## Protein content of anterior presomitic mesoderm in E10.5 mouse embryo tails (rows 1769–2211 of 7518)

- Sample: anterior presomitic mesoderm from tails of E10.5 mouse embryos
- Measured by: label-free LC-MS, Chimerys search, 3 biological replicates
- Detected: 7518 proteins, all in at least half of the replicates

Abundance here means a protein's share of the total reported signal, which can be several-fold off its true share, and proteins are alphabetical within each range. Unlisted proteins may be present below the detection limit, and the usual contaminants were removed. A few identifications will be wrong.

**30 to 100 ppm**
Gene name	Accession	Protein name
A1bg	Q19LI2	Alpha-1B-glycoprotein
Acbd3	A0A0R4J079	Acyl-Coenzyme A binding domain containing 3, isoform CRA_b
Acot1	Q99L15	Acot1 protein
Acy1	A0A0R4J050	Aminoacylase-1
Adpgk	A0A1L1SSF2	ADP-dependent glucokinase
Aip	O08915	AH receptor-interacting protein
Ak3	Q9WTP7	GTP:AMP phosphotransferase AK3, mitochondrial
Aldh16a1	A0A1B0GSU0	Aldehyde dehydrogenase family 16 member A1
Aldoart2	A6ZI47	Fructose-bisphosphate aldolase
Alg2	Q9DBE8	Alpha-1,3/1,6-mannosyltransferase ALG2
Ampd2	Q9DBT5	AMP deaminase 2
Anapc2	Q6ZPR8	MKIAA1406 protein
Anln	Q8K298	Anillin
Ap2s1	P62743	AP-2 complex subunit sigma
Ap3m1	Q9JKC8	AP-3 complex subunit mu-1
Apool	Q78IK4	MICOS complex subunit Mic27
Arfgap3	A0A0R4J0T8	ADP-ribosylation factor GTPase-activating protein 3
Arhgef1	E9PUF7	Rho guanine nucleotide exchange factor 1
Arid2	E9Q7E2	AT-rich interactive domain-containing protein 2
Armc10	Q9D0L7	Armadillo repeat-containing protein 10
As3mt	Q91WU5	Arsenite methyltransferase
Asl	Q3UUH0	Putative uncharacterized protein
Asph	Q8BSY0	Aspartyl/asparaginyl beta-hydroxylase
Aspscr1	Q8VBT9	Tether containing UBX domain for GLUT4
Atad2	G3X963	ATPase family AAA domain-containing protein 2
Atl2	Q6PA06	Atlastin-2
Atp5f1e	P56382	ATP synthase F(1) complex subunit epsilon, mitochondrial
Atp5mj	P56379	ATP synthase F(0) complex subunit j, mitochondrial
Atp6v1e1	P50518	V-type proton ATPase subunit E 1
Atp6v1h	Q8BVE3	V-type proton ATPase subunit H
ATP8	A0A141CM32	ATP synthase protein 8
AW551984	Q8BGF0	Expressed sequence AW551984
Bcam	Q99K86	Bcam protein
Bcl2l13	P59017	Bcl-2-like protein 13
Bin1	O08539	Myc box-dependent-interacting protein 1
Blvrb	Q3U6G1	Biliverdin reductase B (Flavin reductase (NADPH))
Bod1l	E9Q6J5	Biorientation of chromosomes in cell division protein 1-like 1
Bola2	Q8BGS2	BolA-like protein 2
Bpnt1	A0A1B0GRV0	3'(2'),5'-bisphosphate nucleotidase 1
Bub1b	Q9Z1S0	Mitotic checkpoint serine/threonine-protein kinase BUB1 beta
Cachd1	Q6PDJ1	VWFA and cache domain-containing protein 1
Camk2g	Q6ZWS7	Putative uncharacterized protein
Capns1	O88456	Calpain small subunit 1
Cbl	P22682	E3 ubiquitin-protein ligase CBL
Ccdc25	Q78PG9	Coiled-coil domain-containing protein 25
Ccnb1	Q3TFV6	Putative uncharacterized protein
Cdc123	Q8CII2	Translation initiation factor eIF2 assembly protein
Cdc40	Q9DC48	Pre-mRNA-processing factor 17
Cdc42bpb	B2RQQ7	CDC42 binding protein kinase beta
Cdh2	P15116	Cadherin-2
Chd8	Q09XV5	Chromodomain-helicase-DNA-binding protein 8
Cip2a	Q8BWY9	Protein CIP2A
Cisd1	Q91WS0	CDGSH iron-sulfur domain-containing protein 1
Clasp2	Q08EB6	CLIP associating protein 2
Clns1a	Q923F1	Chloride channel, nucleotide-sensitive, 1A
Clpx	Q9JHS4	ATP-dependent clpX-like chaperone, mitochondrial
Cmtr1	Q9DBC3	Cap-specific mRNA (nucleoside-2'-O-)-methyltransferase 1
Cnn2	Q08093	Calponin-2
Colgalt1	Q8K297	Procollagen galactosyltransferase 1
Cops7a	Q9CZ04	COP9 signalosome complex subunit 7a
Copz1	Q542M2	Coatomer protein complex, subunit zeta 1, isoform CRA_c
Cpsf7	Q8BTV2	Cleavage and polyadenylation specificity factor subunit 7
Cpt2	P52825	Carnitine O-palmitoyltransferase 2, mitochondrial
Crebbp	F8VPR5	CREB-binding protein
Crmp1	P97427	Dihydropyrimidinase-related protein 1
Crocc	Q8CJ40	Rootletin
Cstf2	Q8BIQ5	Cleavage stimulation factor subunit 2
Ctc1	Q5SUQ9	CST complex subunit CTC1
Ctdp1	Q3U0S4	Putative uncharacterized protein
Cth	Q8VCN5	Cystathionine gamma-lyase
Ctsb	P10605	Cathepsin B
Ctsd	Q8C243	Putative uncharacterized protein
Cttnbp2nl	Q99LJ0	CTTNBP2 N-terminal-like protein
Cul4a	Q3TCH7	Cullin-4A
Cwc15	Q9JHS9	Spliceosome-associated protein CWC15 homolog
Cwc22	Q8C5N3	Pre-mRNA-splicing factor CWC22 homolog
Cyb5b	Q3TH64	Putative uncharacterized protein
Dbt	P53395	Lipoamide acyltransferase component of branched-chain alpha-keto acid dehydrogenase complex, mitochondrial
Dcaf13	Q6PAC3	DDB1- and CUL4-associated factor 13
Dcaf7	P61963	DDB1- and CUL4-associated factor 7
Dcaf8	Q8N7N5	DDB1- and CUL4-associated factor 8
Ddah1	Q9CWS0	N(G),N(G)-dimethylarginine dimethylaminohydrolase 1
Ddx24	F8WJA0	ATP-dependent RNA helicase DDX24
Ddx47	Q4VBG1	DEAD (Asp-Glu-Ala-Asp) box polypeptide 47
Ddx50	Q5BKP5	DEAD (Asp-Glu-Ala-Asp) box polypeptide 50
Ddx54	Q8CD14	Putative uncharacterized protein
Decr1	Q9CQ62	2,4-dienoyl-CoA reductase [(3E)-enoyl-CoA-producing], mitochondrial
Dhrs4	Q99LB2	Dehydrogenase/reductase SDR family member 4
Dhx37	Q6NZL1	DEAH (Asp-Glu-Ala-His) box polypeptide 37
Dido1	Q8C9B9	Death-inducer obliterator 1
Dis3l2	Q8CI75	DIS3-like exonuclease 2
Dlg1	H7BWY4	Disks large homolog 1
Dnaaf5	B9EJR8	Dynein axonemal assembly factor 5
Dnajb1	Q9QYJ3	DnaJ homolog subfamily B member 1
Dnajb11	Q99KV1	DnaJ homolog subfamily B member 11
Dnajc10	Q9DC23	DnaJ homolog subfamily C member 10
Dnph1	Q80VJ3	5-hydroxymethyl-dUMP N-hydrolase
Dock11	A2AF47	Dedicator of cytokinesis protein 11
Dock6	A0A1L1SQR4	Dedicator of cytokinesis protein 6
Dock9	F8VPN7	Dedicator of cytokinesis protein 9
Dusp9	Q7TNL7	Dual specificity protein phosphatase
Dvl2	Q60838	Segment polarity protein dishevelled homolog DVL-2
Dync1li2	Q6PDL0	Cytoplasmic dynein 1 light intermediate chain 2
Edc3	Q8K2D3	Enhancer of mRNA-decapping protein 3
Eed	Q921E6	Polycomb protein EED
Eef1e1	Q9D1M4	Eukaryotic translation elongation factor 1 epsilon-1
Eefsec	Q9JHW4	Selenocysteine-specific elongation factor
Efl1	Q8C0D5	Elongation factor-like GTPase 1
Eif2b4	D3Z780	Translation initiation factor eIF-2B subunit delta
Elp4	Q9ER73	Elongator complex protein 4
Emc1	A1L2Z3	C230096C10Rik protein
Emc8	O70378	ER membrane protein complex subunit 8
Emg1	Q542P8	EMG1 nucleolar protein homolog (S. cerevisiae), isoform CRA_a
Epha4	Q03137	Ephrin type-A receptor 4
Ephb4	P54761	Ephrin type-B receptor 4
Ergic1	Q69ZP5	MKIAA1181 protein
Esf1	B2RXU2	ESF1, nucleolar pre-rRNA processing protein, homolog (S. cerevisiae)
Etl4	E9QAU4	Enhancer trap locus 4
Ets2	Q3UAL8	Putative uncharacterized protein
Exosc6	Q8BTW3	Exosome complex component MTR3
Exosc7	Q9D0M0	Exosome complex exonuclease RRP42
Exosc8	Q571G2	MKIAA4013 protein
Ezh2	Q571L5	MKIAA4065 protein
Fads1	Q920L1	Acyl-CoA (8-3)-desaturase
Fads2	Q9Z0R9	Acyl-CoA 6-desaturase
Fam136a	Q9CR98	Protein FAM136A
Fam50a	Q9WV03	Protein FAM50A
Farp1	F8VPU2	FERM, ARHGEF and pleckstrin domain-containing protein 1
Fat1	A0A1L1SQU7	FAT atypical cadherin 1
fau	Q91V99	40S ribosomal protein S30
Fbxo30	Q8BJL1	F-box only protein 30
Fbxw8	Q8BIA4	F-box/WD repeat-containing protein 8
Fhl1	A2AEY2	Four and a half LIM domains 1, isoform CRA_c
Fip1l1	Q9D824	Pre-mRNA 3'-end-processing factor FIP1
Fkbp8	O35465	Peptidyl-prolyl cis-trans isomerase FKBP8
Flii	Q9JJ28	Protein flightless-1 homolog
Flnc	Q8VHX6	Filamin-C
Fmr1	E9QAT0	Synaptic functional regulator FMR1
Frem2	Q1XGY5	Fras1 related extracellular matrix protein 2
Fzd7	Q810L8	Fzd7 protein
Gabpa	Q00422	GA-binding protein alpha chain
gag-pol	Q1W5W7	Putative gag-pol protein
Gcat	O88986	2-amino-3-ketobutyrate coenzyme A ligase, mitochondrial
Gigyf2	G3UYG6	GRB10-interacting GYF protein 2
Git1	Q5F258	ARF GTPase-activating protein GIT1
Gja1	P23242	Gap junction alpha-1 protein
Gldc	Q91W43	Glycine dehydrogenase (decarboxylating), mitochondrial
Gls	D3Z7P3	Glutaminase kidney isoform, mitochondrial
Gna11	Q3UPA1	Guanine nucleotide binding protein, alpha 11
Gna13	P27601	Guanine nucleotide-binding protein subunit alpha-13
Gng12	A0A0N4SW28	Guanine nucleotide-binding protein subunit gamma
Gnl1	P36916	Guanine nucleotide-binding protein-like 1
Golga3	E9QP99	Golgin subfamily A member 3
Golga5	Q9QYE6	Golgin subfamily A member 5
Gpc4	P51655	Glypican-4
Gpd2	Q64521	Glycerol-3-phosphate dehydrogenase, mitochondrial
Gpx4	F7A8H6	Glutathione peroxidase
Gpx7	Q99LJ6	Glutathione peroxidase 7
Greb1	Q3UHK3	Protein GREB1
Grsf1	Q8C5Q4	G-rich sequence factor 1
Grwd1	Q810D6	Glutamate-rich WD repeat-containing protein 1
Gstm1	P10649	Glutathione S-transferase Mu 1
Gtf2e1	Q9D0D5	General transcription factor IIE subunit 1
Gtf2e2	Q9D902	General transcription factor IIE subunit 2
Gtf3c2	D3Z7I0	General transcription factor 3C polypeptide 2
Gtf3c3	Q3TMP1	General transcription factor IIIC, polypeptide 3
Gtf3c5	Q8R2T8	General transcription factor 3C polypeptide 5
Hdac6	Q3U4Q5	Histone deacetylase
Hdgfl2	Q3UMU9	Hepatoma-derived growth factor-related protein 2
Heatr3	Q8BQM4	HEAT repeat-containing protein 3
Herc4	Q6PAV2	Probable E3 ubiquitin-protein ligase HERC4
Hk1	P17710	Hexokinase-1
Hpf1	Q8CFE2	Histone PARylation factor 1
Htra1	Q9R118	Serine protease HTRA1
Iars2	Q8BIJ6	Isoleucine--tRNA ligase, mitochondrial
Ifitm2	Q99J93	Interferon-induced transmembrane protein 2
Igbp1	Q61249	Immunoglobulin-binding protein 1
Ilkap	Q8R0F6	Integrin-linked kinase-associated serine/threonine phosphatase 2C
IntS13	Q8QZV7	Integrator complex subunit 13
Ints4	Q8CIM8	Integrator complex subunit 4
Ints5	Q8CHT3	Integrator complex subunit 5
Ints9	A0A0R4J0J5	Integrator complex subunit 9
Irf2bp1	Q8R3Y8	Interferon regulatory factor 2-binding protein 1
Isoc1	Q91V64	Isochorismatase domain-containing protein 1
Itpa	Q9D892	Inosine triphosphate pyrophosphatase
Itsn1	E9Q0N0	Intersectin-1
Kifc1	Q9QWT9	Kinesin-like protein KIFC1
Klhdc4	G3X961	Kelch domain containing 4, isoform CRA_a
Klhl9	Q6ZPT1	Kelch-like protein 9
Knop1	H7BX94	Lysine-rich nucleolar protein 1
Kpna1	Q60960	Importin subunit alpha-5
Krt7	Q9DCV7	Keratin, type II cytoskeletal 7
Letm1	Q9Z2I0	Mitochondrial proton/calcium exchanger protein
Lhpp	Q9D7I5	Phospholysine phosphohistidine inorganic pyrophosphate phosphatase
Limd2	Q8BGB5	LIM domain-containing protein 2
Lrpap1	Q6ZY49	Low density lipoprotein receptor-associated protein 1
Lsm3	P62311	U6 snRNA-associated Sm-like protein LSm3
Lztfl1	Q9JHQ5	Leucine zipper transcription factor-like protein 1
M6pr	P24668	Cation-dependent mannose-6-phosphate receptor
Mak16	Q8BGS0	Protein MAK16 homolog
Man2a1	P27046	Alpha-mannosidase 2
Map2k4	Q543X6	Putative uncharacterized protein
Map3k4	O08648	Mitogen-activated protein kinase kinase kinase 4
Mccc2	Q3ULD5	Methylcrotonoyl-CoA carboxylase beta chain, mitochondrial
Mdc1	E9QK89	Mediator of DNA damage checkpoint protein 1
Med23	E9QNV2	Mediator of RNA polymerase II transcription subunit 23
Mex3a	G3UYU0	Mex3 RNA-binding family member A
Mms19	Q9D071	MMS19 nucleotide excision repair protein homolog
Mnat1	P51949	CDK-activating kinase assembly factor MAT1
Mob4	Q3UGM5	Putative uncharacterized protein
Mon2	B9EKJ3	Mon2 protein
Morf4l1	Q569V4	Mortality factor 4-like protein 1
Mpst	Q99J99	3-mercaptopyruvate sulfurtransferase
Mre11a	Q3URU4	Meiotic recombination 11 homolog A (S. cerevisiae), isoform CRA_c
Mri1	Q9CQT1	Methylthioribose-1-phosphate isomerase
Mrpl15	Q9CPR5	Large ribosomal subunit protein uL15m
Mrpl39	Q9JKF7	Large ribosomal subunit protein mL39
Mrpl9	Q14B21	Mitochondrial ribosomal protein L9
Mrps22	Q9CXW2	Small ribosomal subunit protein mS22
Mrps27	Q8BK72	Small ribosomal subunit protein mS27
Mrps5	Q99N87	Small ribosomal subunit protein uS5m
Mrps9	A0A1S6GWG5	Mitochondrial ribosomal protein S9, isoform CRA_b
Mtr	A6H5Y3	Methionine synthase
Mydgf	Q9CPT4	Myeloid-derived growth factor
Myl12a	Q6ZWQ9	Myosin, light chain 12A, regulatory, non-sarcomeric
Naa35	Q6PHQ8	N-alpha-acetyltransferase 35, NatC auxiliary subunit
Nae1	Q3UK27	NEDD8-activating enzyme E1 regulatory subunit
Ncbp3	Q8BZR9	Nuclear cap-binding protein subunit 3
Ncln	Q8VCM8	BOS complex subunit NCLN
Ncor1	Q5RIM6	Nuclear receptor co-repressor 1, isoform CRA_a
Ndufb9	Q9CQJ8	NADH dehydrogenase [ubiquinone] 1 beta subcomplex subunit 9
Nelfb	Q8C4Y3	Negative elongation factor B
Nid1	P10493	Nidogen-1
Nif3l1	Q9EQ80	NIF3-like protein 1
Nip7	Q9CXK8	60S ribosome subunit biogenesis protein NIP7 homolog
Nipbl	Q6KCD5	Nipped-B-like protein
Nln	Q91YP2	Neurolysin, mitochondrial
Nmd3	Q99L48	60S ribosomal export protein NMD3
Nme1	P15532	Nucleoside diphosphate kinase A
Nol11	Q8BJW5	Nucleolar protein 11
Nol6	Q8R5K4	Nucleolar protein 6
Nol9	Q3TZX8	Polynucleotide 5'-hydroxyl-kinase NOL9
Nop53	Q8BK35	Ribosome biogenesis protein NOP53
Npm3	Q3TAH3	Putative uncharacterized protein
Nras	Q4FJP3	Nras protein
Nrbp1	Q3TCW5	Putative uncharacterized protein
Nsa2	Q9CR47	Ribosome biogenesis protein NSA2 homolog
Nt5c2	E9Q9M1	Cytosolic purine 5'-nucleotidase
Nt5c3b	Q3UFY7	7-methylguanosine phosphate-specific 5'-nucleotidase
Nub1	A0A0G2JGQ4	NEDD8 ultimate buster 1
Nudt16l1	Q8VHN8	Tudor-interacting repair regulator protein
Nup43	P59235	Nucleoporin Nup43
Nup62	Q3TFE2	Putative uncharacterized protein
Nup88	Q8CEC0	Nuclear pore complex protein Nup88
Obi1	G3X8V5	RIKEN cDNA 2610206B13, isoform CRA_b
Ogdhl	B2RXT3	Ogdhl protein
Osgep	Q8BWU5	tRNA N6-adenosine threonylcarbamoyltransferase
Otud4	B2RRE7	OTU domain-containing protein 4
Pacs1	Q8K212	Phosphofurin acidic cluster sorting protein 1
Paf1	Q8K2T8	RNA polymerase II-associated factor 1 homolog
Paip1	F6Y616	Polyadenylate-binding protein-interacting protein 1
Pals2	B9EHZ5	Membrane protein, palmitoylated 6 (MAGUK p55 subfamily member 6)
Pcca	Q3UGC8	Propionyl-Coenzyme A carboxylase, alpha polypeptide, isoform CRA_b
Pcid2	A0JLQ7	Pcid2 protein
Pck2	A0A0R4J0G0	Phosphoenolpyruvate carboxykinase
Pcmt1	E0CYV0	Protein-L-isoaspartate O-methyltransferase
Pcyox1	Q3TVT6	Putative uncharacterized protein
Pdcd10	Q8VE70	Programmed cell death protein 10
Pdcd4	Q61823	Programmed cell death protein 4
Pdcd6	P12815	Programmed cell death protein 6
Pdk3	Q4FJR4	Pdk3 protein
Pdxdc1	A0A0R4J034	MCG129810, isoform CRA_c
Pfdn1	Q9CQF7	Prefoldin 1
Pfdn6	Q03958	Prefoldin subunit 6
Pfkm	P47857	ATP-dependent 6-phosphofructokinase, muscle type
Pgm2	Q7TSV4	Phosphopentomutase
Pgm3	Q3TFH8	Phosphoacetylglucosamine mutase
Pgp	Q8CHP8	Glycerol-3-phosphate phosphatase
Phpt1	Q9DAK9	14 kDa phosphohistidine phosphatase
Pin1	Q3UTI7	Peptidyl-prolyl cis-trans isomerase
Pitpna	Q3TGI6	Putative uncharacterized protein
Plod1	Q9R0E2	Procollagen-lysine,2-oxoglutarate 5-dioxygenase 1
Plod3	Q9R0E1	Multifunctional procollagen lysine hydroxylase and glycosyltransferase LH3
Poglut2	Q9JHP7	Protein O-glucosyltransferase 2
Pold2	O35654	DNA polymerase delta subunit 2
Poldip2	Q91VA6	Polymerase delta-interacting protein 2
Polr2c	P97760	DNA-directed RNA polymerase II subunit RPB3
Polr2h	Q923G2	DNA-directed RNA polymerases I, II, and III subunit RPABC3
Pop1	Q8K205	Processing of 1, ribonuclease P/MRP family, (S. cerevisiae)
Ppan	Q91YU8	Suppressor of SWI4 1 homolog
Ppfia1	B8QI33	Liprin-alpha 1
Ppm1b	Q99NF7	Ppm1b protein
Ppp1cb	P62141	Serine/threonine-protein phosphatase PP1-beta catalytic subunit
Ppp1r10	Q80W00	Serine/threonine-protein phosphatase 1 regulatory subunit 10
Ppp4r2	A0A0R4J0U2	Serine/threonine-protein phosphatase 4 regulatory subunit 2
Prim1	P20664	DNA primase small subunit
Prim2	P33610	DNA primase large subunit
Prkra	Q9WTX2	Interferon-inducible double-stranded RNA-dependent protein kinase activator A
Prmt3	Q922H1	Protein arginine N-methyltransferase 3
Prpf38a	B2RTE3	Pre-mRNA-splicing factor 38A
Psmd9	Q9CR00	26S proteasome non-ATPase regulatory subunit 9
Psmg2	Q9EST4	Proteasome assembly chaperone 2
Ptbp3	G3UXA6	Polypyrimidine tract-binding protein 3
Ptcd3	Q14C51	Small ribosomal subunit protein mS39
Ptgis	O35074	Prostacyclin synthase
Ptpn2	Q06180	Tyrosine-protein phosphatase non-receptor type 2
Pum2	Q3UR91	Pumilio homolog 2
Purb	O35295	Transcriptional regulator protein Pur-beta
Pus10	Q9D3U0	tRNA pseudouridine synthase Pus10
Pus3	Q9JI38	tRNA pseudouridine(38/39) synthase
Pwp2	Q8BU03	Periodic tryptophan protein 2 homolog
Pygl	Q91WP9	Alpha-1,4 glucan phosphorylase
Q9D937	Q9D937	Uncharacterized protein C11orf98 homolog
Rab8a	Q0PD50	RAB8A, member RAS oncogene family, isoform CRA_a
Rab8b	Q0PD49	RAB8B, member RAS oncogene family
Rabgap1	A2AWA9	Rab GTPase-activating protein 1
Rap1a	C5H0E9	Rap1A-retro2
Rbm28	Q8CGC6	RNA-binding protein 28
Rbpj	P31266	Recombining binding protein suppressor of hairless
Rbx1	P62878	E3 ubiquitin-protein ligase RBX1
Rheb	Q921J2	GTP-binding protein Rheb
RO60	O08848	RNA-binding protein Ro60
Rock2	F8VPK5	Rho-associated protein kinase
Ror2	Q3TZP9	Putative uncharacterized protein
Rpa3	Q9CQ71	Replication protein A 14 kDa subunit
Rpl7l1	Q9D8M4	Large ribosomal subunit protein uL30-like 1
Rprd1b	Q9CSU0	Regulation of nuclear pre-mRNA domain-containing protein 1B
Rprd2	Q6NXI6	Regulation of nuclear pre-mRNA domain-containing protein 2
Rrp9	Q91WM3	U3 small nucleolar RNA-interacting protein 2
Rsu1	Q01730	Ras suppressor protein 1
S100a11	P50543	Protein S100-A11
Saal1	Q9D2C2	Protein SAAL1
Sacm1l	Q9EP69	Phosphatidylinositol-3-phosphatase SAC1
Samm50	Q8BGH2	Sorting and assembly machinery component 50 homolog
Sbds	P70122	Ribosome maturation protein SBDS
Sbno1	B2RRI2	Protein strawberry notch homolog 1
Scaf11	E9PZM7	SR-related CTD-associated factor 11
Scaf8	Q6DID3	SR-related and CTD-associated factor 8
Scp2	P32020	Sterol carrier protein 2
Scrib	Q80U72	Protein scribble homolog
Sdad1	A0A0R4J0B7	Protein SDA1 homolog
Sec11a	D3YTS1	Signal peptidase complex catalytic subunit SEC11
Sec13	Q9D1M0	Protein SEC13 homolog
Sec62	Q8BU14	Translocation protein SEC62
Sec63	Q8VHE0	Translocation protein SEC63 homolog
Septin8	B1AQZ0	Septin-8
Setd3	Q91WC0	Actin-histidine N-methyltransferase
Setdb1	D3YYC3	Histone-lysine N-methyltransferase
Sf3b4	Q8QZY9	Splicing factor 3B subunit 4
Sf3b5	Q923D4	Splicing factor 3B subunit 5
Sh3bgrl3	Q91VW3	SH3 domain-binding glutamic acid-rich-like protein 3
Sirt1	Q53Z05	Sir2alpha
Slc25a1	Q8JZU2	Tricarboxylate transport protein, mitochondrial
Slc4a1	Q3TAJ4	Anion exchange protein
Slirp	Q14AR0	RIKEN cDNA 1810035L17, isoform CRA_a
Sltm	Q8CH25	SAFB-like transcription modulator
Smad3	Q8BUN5	Mothers against decapentaplegic homolog 3
Smc5	Q8CG46	Structural maintenance of chromosomes protein 5
Smc6	Q924W5	Structural maintenance of chromosomes protein 6
Smoc1	A0A0R4J1E4	SPARC-related modular calcium-binding protein 1
Smpd4	Q6ZPR5	Sphingomyelin phosphodiesterase 4
Sms	P97355	Spermine synthase
Snrpc	Q569X3	U1 small nuclear ribonucleoprotein C
Snx27	Q3UHD6	Sorting nexin-27
Snx3	Q78ZM0	Putative uncharacterized protein
Spag7	Q7TNE3	Sperm-associated antigen 7
Spart	Q8R1X6	Spartin
Src	P05480	Proto-oncogene tyrosine-protein kinase Src
Sri	Q6P069	Sorcin
Srp14	P16254	Signal recognition particle 14 kDa protein
Ssu72	Q9CY97	RNA polymerase II subunit A C-terminal domain phosphatase SSU72
Stk3	Q9JI10	Serine/threonine-protein kinase 3
Strn	O55106	Striatin
Stt3b	A0A0R4J0D3	Dolichyl-diphosphooligosaccharide--protein glycosyltransferase subunit STT3B
Surf4	Q64310	Surfeit locus protein 4
Surf6	Q3V1X4	Putative uncharacterized protein
Suz12	Q80U70	Polycomb protein Suz12
Swap70	Q6A028	Switch-associated protein 70
Tacc3	Q9JJ11	Transforming acidic coiled-coil-containing protein 3
Tango2	P54797	Transport and Golgi organization 2 homolog
Tbc1d13	Q8R3D1	TBC1 domain family member 13
Tes	Q921W7	Putative uncharacterized protein
Thoc5	A0A0R4J0J6	THO complex subunit 5 homolog
Thoc6	Q5U4D9	THO complex subunit 6 homolog
Thumpd3	P97770	tRNA (guanine(6)-N(2))-methyltransferase THUMP3
Timm13	P62075	Mitochondrial import inner membrane translocase subunit Tim13
Timm8a1	Q9WVA2	Mitochondrial import inner membrane translocase subunit Tim8 A
Tle3	E0CY14	Transducin-like enhancer protein 3
Tlk2	O55047	Serine/threonine-protein kinase tousled-like 2
Tm9sf2	Q3TWB8	Transmembrane 9 superfamily member
Tmed2	Q9R0Q3	Transmembrane emp24 domain-containing protein 2
Tmed9	Q3TFU8	Putative uncharacterized protein
Tomm22	Q9CPQ3	Mitochondrial import receptor subunit TOM22 homolog
Topbp1	Q6ZQF0	DNA topoisomerase 2-binding protein 1
Tsfm	A0A1S6GWJ9	Elongation factor Ts, mitochondrial
Tsg101	Q61187	Tumor susceptibility gene 101 protein
Ttc27	Q8CD92	Tetratricopeptide repeat protein 27
Tuba3a	P05214	Tubulin alpha-3 chain
Tubb3	Q9ERD7	Tubulin beta-3 chain
Twf2	Q9Z0P5	Twinfilin-2
Ube2c	Q9D1C1	Ubiquitin-conjugating enzyme E2 C
Ube3c	Q80U95	Ubiquitin-protein ligase E3C
Ubl5	Q9EPV8	Ubiquitin-like protein 5
Ubxn1	Q922Y1	UBX domain-containing protein 1
Unc45a	Q99KD5	Protein unc-45 homolog A
Uqcr10	Q5NCJ9	Putative uncharacterized protein
Uqcrq	Q9CQ69	Cytochrome b-c1 complex subunit 8
Usp24	E9PV45	Ubiquitin carboxyl-terminal hydrolase 24
Usp39	Q3TIX9	Ubiquitin carboxyl-terminal hydrolase 39
Utp14a	Q640M1	U3 small nucleolar RNA-associated protein 14 homolog A
Utp18	Q3U3Q3	Putative uncharacterized protein
Utp4	Q8R2N2	U3 small nucleolar RNA-associated protein 4 homolog
Utp6	Q8VCY6	U3 small nucleolar RNA-associated protein 6 homolog
Utrn	E9Q6R7	Utrophin
Vamp3	P63024	Vesicle-associated membrane protein 3
Vapb	Q8BH80	Putative uncharacterized protein
Vps26a	P40336	Vacuolar protein sorting-associated protein 26A
Vps26b	Q8C0E2	Vacuolar protein sorting-associated protein 26B
Vps36	Q91XD6	Vacuolar protein-sorting-associated protein 36
Vta1	Q9CR26	Vacuolar protein sorting-associated protein VTA1 homolog
Vti1b	Q91XH6	Vesicle transport through interaction with t-SNAREs 1B homolog
Wapl	Q65Z40	Wings apart-like protein homolog
Wls	Q6DID7	Protein wntless homolog
Wnk1	P83741	Serine/threonine-protein kinase WNK1
Xrcc6	A0A0R4J187	X-ray repair cross-complementing protein 6
Ythdf1	A2AWN8	YTH domain family 1, isoform CRA_a
Ythdf2	Q91YT7	YTH domain-containing family protein 2
Zbed5	B2RPU8	SCAN domain containing 3
Zbtb11	G5E8B9	Zinc finger and BTB domain-containing protein 11
Zc3h11a	Q6NZF1	Zinc finger CCCH domain-containing protein 11A
Zc3h14	Q8BJ05	Zinc finger CCCH domain-containing protein 14
Zc3h18	G3X8T2	RIKEN cDNA 5830416A07, isoform CRA_c
Zc3h4	E9Q8K8	Zinc finger CCCH domain-containing protein 4
Zc3h7b	F8VPP8	Zinc finger CCCH type-containing 7B
Zc3hav1l	B9EHM1	Zinc finger CCCH-type, antiviral 1-like
Zcchc3	Q8BPK2	Zinc finger CCHC domain-containing protein 3
Zcchc8	Q9CYA6	Zinc finger CCHC domain-containing protein 8
Zmym5	Q3U2E2	Zinc finger MYM-type protein 5
Znf22	Q9ERU3	Zinc finger protein 22
Znf423	Q80TS5	Zinc finger protein 423
Znf462	B1AWL2	Zinc finger protein 462
Zpr1	Q62384	Zinc finger protein ZPR1
Zwint	Q9CQU5	Outer kinetochore KNL1 complex subunit ZWINT